**CNDP2, M20_dimer domain-containing protein in Cavia porcellus**

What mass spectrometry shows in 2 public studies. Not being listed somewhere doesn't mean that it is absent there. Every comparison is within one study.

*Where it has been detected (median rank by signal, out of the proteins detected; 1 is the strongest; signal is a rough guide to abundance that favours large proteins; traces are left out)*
  retina; #210 of 6600 (1 study)
  choroid; #250 of 6700 (1 study)
  sclera; #400 of 6100 (1 study)
  cochlea; #270 of 1300 (1 study)